Arabidopsis thaliana UTP--glucose-1-phosphate uridylyltransferase 1 (UGP1)

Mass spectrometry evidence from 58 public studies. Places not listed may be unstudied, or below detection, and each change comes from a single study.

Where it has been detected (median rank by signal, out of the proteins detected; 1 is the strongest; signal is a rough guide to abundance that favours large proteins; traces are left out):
- dry seed: no. 87 of 2800 (1 study)
- cell suspension culture: no. 150 of 4800 (1 study)
- seed: no. 86 of 1400 (3 studies, 52 to 110)
- seedling (Arabidopsis thaliana with Actinacidiphila bryophytorum): no. 230 of 2400 (1 study)
- seedling (Arabidopsis thaliana with Actinacidiphila cocklensis): no. 230 of 2400 (1 study)
- root: no. 460 of 5700 (6 studies, 310 to 1800)
- shoot: no. 410 of 4100 (6 studies, 220 to 800)
- rosette: no. 530 of 3800 (3 studies, 480 to 1200)
- seedling: no. 550 of 3900 (18 studies, middle half 220 to 850)
- whole plant: no. 1000 of 4600 (5 studies, 330 to 2100)
- cultured cells: no. 830 of 3100 (2 studies, 650 to 1000)
- leaf: no. 780 of 2600 (14 studies, middle half 580 to 930)
- leaf epidermis: no. 1000 of 3700 (1 study)
- leaf epidermis (Arabidopsis thaliana with Fusarium graminearum): no. 1200 of 3600 (1 study)

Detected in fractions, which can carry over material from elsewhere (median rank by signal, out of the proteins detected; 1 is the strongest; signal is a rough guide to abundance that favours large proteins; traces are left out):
- leaf, ammonium sulfate fraction: no. 94 of 1300 (1 study)
- hypocotyl, cytosol: no. 200 of 2900 (1 study)
- leaf, soluble fraction: no. 350 of 2000 (2 studies, 160 to 540)
- leaf apoplast, apoplastic fluid: no. 410 of 1800 (1 study)
- leaf apoplast, apoplastic fluid (Arabidopsis thaliana with Albugo laibachii): no. 450 of 2000 (1 study)
- leaf apoplast, apoplastic fluid (Arabidopsis thaliana with Albugo candida): no. 530 of 2000 (1 study)

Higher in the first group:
- seedlings of Arabidopsis thaliana Col-0 | 150 mM NaCl for 2 days vs untreated, in Col-0 | 1.7-fold (n=3)

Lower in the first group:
- leaves of 28-day-old Arabidopsis thaliana plants | pNHP2 line vs wild type | 1.6-fold (n=3)
- seeds of Arabidopsis thaliana Col-0 | 48 h vs 26 h after imbibition | 1.7-fold (n=3)
- whole seedlings of Arabidopsis thaliana Col-0 grown 3 days in the dark | 96 h white light vs 0 h (etiolated) | 1.5-fold (n=3)
- 6-day-old Arabidopsis thaliana Col-0 seedlings | lincomycin vs untreated, in Col-0 | 1.6-fold (n=3)